# POLDIP2, DNA polymerase delta interacting protein 2, Sus scrofa

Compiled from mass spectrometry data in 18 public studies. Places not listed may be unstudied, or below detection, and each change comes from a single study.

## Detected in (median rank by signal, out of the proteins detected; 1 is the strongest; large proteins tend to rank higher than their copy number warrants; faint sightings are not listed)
- oocytes  rank 390 of 1700 (1 study)
- anterior pituitary cells  rank 830 of 6400 (1 study)
- right ventricle  rank 1000 of 5000 (1 study)
- left atrium  rank 1200 of 5200 (1 study)
- left ventricle  rank 1200 of 5000 (1 study)
- right atrium  rank 1300 of 5200 (1 study)
- heart  rank 930 of 2400 (1 study)
- kidney  rank 1300 of 3300 (1 study)
- heart left ventricle  rank 1500 of 3500 (1 study)
- liver  rank 1900 of 5600 (1 study)
- pancreatic ductal organoids  rank 2400 of 8300 (1 study)
- proximal colon  rank 1600 of 3500 (1 study)
- granulosa cells  rank 1900 of 3700 (2 studies, 800 to 2900)
- pancreas  rank 2500 of 6500 (2 studies, 1900 to 3100)
- endometrium  rank 2400 of 5100 (1 study)
- longissimus dorsi muscle  rank 2600 of 5100 (1 study)
- cecum  rank 2300 of 3500 (1 study)
- jejunum  rank 2300 of 3500 (1 study)
- lung  rank 3200 of 6100 (1 study)
- pituitary gland  rank 3200 of 6400 (1 study)
- duodenum  rank 2400 of 3500 (1 study)
- caudate nucleus  rank 3100 of 5100 (1 study)
- cerebral cortex  rank 3100 of 4600 (1 study)

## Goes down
- 6 months vs 0 months old, large-body Lijiang pigs, in longissimus dorsi muscle of large-body Lijiang pigs: 1.5-fold (n=3)
- 6 months vs 0 months old, small-body Lijiang pigs, in longissimus dorsi muscle of small-body Lijiang pigs: 1.6-fold (n=3)